**Trypanosoma cruzi Tc00.1047053509857.10 (Swiss Army Knife RNA repair protein HAD domain-containing protein)**

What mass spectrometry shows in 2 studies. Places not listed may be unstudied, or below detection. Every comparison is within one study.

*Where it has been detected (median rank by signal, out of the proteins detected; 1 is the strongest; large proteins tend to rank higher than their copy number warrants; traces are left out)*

• cultured cells — #1300 of 3200 (1 study)
• cultured cells (Trypanosoma cruzi with Rattus norvegicus) — #1800 of 3100 (1 study)
• epimastigotes — #3100 of 7500 (1 study)

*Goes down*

• metacyclic trypomastigotes vs epimastigotes, in Trypanosoma cruzi Sylvio X10 metacyclic trypomastigotes purified from culture vs Trypanosoma cruzi Sylvio X10 epimastigotes from axenic culture: 1.3× (n=4)
• amastigotes vs epimastigotes, in Trypanosoma cruzi Sylvio X10 amastigotes purified from infected H9-C2 cardiomyocyte cultures vs Trypanosoma cruzi Sylvio X10 epimastigotes from axenic culture: 1.6× (n=4)